== Neurospora crassa Aflatoxin B1 aldehyde reductase member 2 (NCU07240) ==

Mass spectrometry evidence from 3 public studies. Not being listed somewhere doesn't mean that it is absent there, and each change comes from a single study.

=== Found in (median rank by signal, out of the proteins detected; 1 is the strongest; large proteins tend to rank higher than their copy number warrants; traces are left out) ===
* mycelium [#380 of 3600 (1 study)]
* conidia [#550 of 3600 (1 study)]
* cultured cells [#680 of 3200 (2 studies, 380 to 980)]